# PETs (Polyprotein of EF-Ts, chloroplastic), Oryza sativa

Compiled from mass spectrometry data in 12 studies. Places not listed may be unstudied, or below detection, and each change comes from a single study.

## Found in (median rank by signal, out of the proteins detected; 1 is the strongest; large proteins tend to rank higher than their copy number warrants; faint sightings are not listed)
• leaf | no. 130 of 4500 (8 studies, middle half 90 to 500)
• shoot | no. 330 of 4300 (1 study)
• seedling | no. 330 of 4200 (1 study)
• shoot (Oryza sativa with Rhizoctonia solani) | no. 450 of 4300 (1 study)
• leaf (Oryza sativa with Magnaporthe oryzae) | no. 550 of 2300 (1 study)
• leaf (Oryza sativa with Schizotetranychus oryzae) | no. 360 of 510 (1 study)

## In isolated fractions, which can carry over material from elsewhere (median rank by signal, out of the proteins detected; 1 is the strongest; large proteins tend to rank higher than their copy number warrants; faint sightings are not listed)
• chloroplasts, membranes | no. 130 of 440 (1 study)
• leaf, plasma membrane | no. 540 of 2000 (1 study)

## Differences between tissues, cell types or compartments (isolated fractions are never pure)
• Oryza sativa; seed vs leaf: 3.4x lower (n=3)